# Coagulation factor XII (F12), Equus caballus

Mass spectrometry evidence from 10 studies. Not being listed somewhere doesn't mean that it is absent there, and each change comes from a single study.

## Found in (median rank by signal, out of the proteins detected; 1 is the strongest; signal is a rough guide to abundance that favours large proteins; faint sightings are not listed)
• synovial fluid | rank 100 of 420 (2 studies, 81 to 130)
• blood plasma | rank 78 of 130 (1 study)
• peritoneal fluid | rank 69 of 100 (1 study)
• superficial digital flexor tendon | rank 1200 of 4600 (1 study)
• common digital extensor tendon | rank 1100 of 3800 (1 study)
• articular cartilage | rank 1100 of 3000 (1 study)
• deep digital flexor tendon | rank 1500 of 3900 (1 study)
• left atrium | rank 1600 of 3100 (3 studies, 1100 to 2100)
• right atrium | rank 1900 of 3900 (2 studies, 1500 to 2200)
• right ventricle | rank 2100 of 4600 (1 study)
• left ventricle | rank 2600 of 4500 (1 study)

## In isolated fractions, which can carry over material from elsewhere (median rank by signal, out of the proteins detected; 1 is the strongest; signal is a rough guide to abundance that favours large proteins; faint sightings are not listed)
• blood plasma, depleted of abundant proteins | rank 150 of 930 (1 study)